**LOC100802732 Fructose-bisphosphate aldolase in Glycine max**

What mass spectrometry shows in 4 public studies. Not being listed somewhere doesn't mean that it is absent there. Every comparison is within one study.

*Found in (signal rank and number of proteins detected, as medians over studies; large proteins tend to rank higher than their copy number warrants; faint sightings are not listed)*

* root  no. 210 of 5500 (1 study)
* radicle  no. 420 of 3100 (1 study)
* miso (microbial community with Glycine max)  no. 750 of 1200 (1 study)
* leaf  no. 1100 of 1900 (1 study)